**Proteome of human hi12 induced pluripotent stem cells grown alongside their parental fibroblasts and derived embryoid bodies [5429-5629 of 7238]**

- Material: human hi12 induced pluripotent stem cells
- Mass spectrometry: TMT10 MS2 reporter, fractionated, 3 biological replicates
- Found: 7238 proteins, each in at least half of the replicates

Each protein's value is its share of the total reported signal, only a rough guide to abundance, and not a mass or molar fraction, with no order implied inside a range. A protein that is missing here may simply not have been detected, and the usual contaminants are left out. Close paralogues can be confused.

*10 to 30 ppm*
- A0A1P0AZG4
- ACD
- ADAT3
- AFTPH
- AKR1C3
- ALG6
- ARAP3
- ARHGAP22
- ARHGAP31
- ARRB2
- ATG13
- ATXN7L3B
- BAD
- BBS7
- BCL2L13
- BCL7A
- BORCS5
- BORCS7
- BRIP1
- BSCL2
- C2CD2
- CAPN15
- CCNH
- CCNL2
- CERK
- CIR1
- CLEC16A
- CLSPN
- COMMD1
- COPS8
- CTSL
- CTSV
- CXorf38
- DDX19B
- DDX59
- DEPDC5
- DGKZ
- DHRS11
- DIP2C
- DNAJA4
- DPH7
- DUS3L
- EED
- EFNB2
- EGFL7
- ELOF1
- ENY2
- ERMP1
- ERVK3-1
- ETV1/ETV5/ETV4
- F8A1
- FAM171A2
- FAM83H
- FAS
- FBXO45
- FHIP1A
- FKBP2
- FOXK2
- FREM2
- GAB1
- GATD1
- GGPS1
- GPN3
- GPX7
- GRIP1
- GTPBP3
- H1-0
- H2AC18/H2AC20
- HAPLN1
- HELZ
- HIC2
- HINT3
- HYCC1
- IFRD1
- IFRD2
- IGSF3
- INTS14
- INTS5
- IQCB1
- ITPRIP
- KDM4A
- KIAA0930
- LAMTOR1
- LIMS2
- LIN9
- LNPEP
- LPIN2
- LRCH2
- LYRM1
- LZTS2
- MACIR
- MAFG
- MAOA
- MAPK8
- MARCHF5
- MARCHF6
- MED13L
- MID1IP1
- MIF4GD
- MMGT1
- MOSPD2
- MRTFA
- MSI2
- MSRB2
- MVK
- NAXD
- NDUFB8
- NENF
- NFKBIE
- NFRKB
- NINL
- NOC4L
- NR3C1
- NUDT2
- OLFM2
- ORMDL3
- PARL
- PBK
- PBX1/PBX3
- PCBD2
- PECR
- PEX11B
- PEX3
- PHKG2
- PLIN2
- PNMA8A
- POLI
- POLR2I
- POLR2K
- PPCDC
- PPP2R5C
- PRDM15
- PRXL2B
- PTEN
- PYROXD1
- RAB11FIP4
- RAD51
- RANBP6
- RAP2B
- RASSF7
- RAVER2
- RBAK
- RCOR3
- RETREG3
- RGS10
- RMC1
- RMDN1
- RNASEH2C
- RNF41
- RNF7
- RTL8A/RTL8C/RTL8B
- SDC1
- SEPTIN5
- SGTB
- SIK3
- SIRT3
- SKP2
- SLC25A12
- SLC9A1
- SMAP2
- SPRY4
- SRXN1
- STC2
- TANGO6
- TANK
- TCEAL8
- TDG
- TGFB1
- TGFBR2
- THAP12
- TIMM23/TIMM23B
- TMED5
- TMEM237
- TNFAIP2
- TNRC18
- TOMM6
- TOR1B
- TRAF3IP1
- TRAF7
- TRAM1
- TRIM4
- TRIM41
- TRNAU1AP
- TSPYL5
- TVP23B/TVP23C
- TWNK
- TYW1B/TYW1
- UBE2J1
- UQCR10
- USP13
- VAMP3
- WNT3
- WWP1
- XPNPEP3
- ZC3HAV1L
- ZFYVE26
- ZNF207
- ZNF385A
- ZNF93
- ZRSR2/ZRSR2P1
- ZSWIM9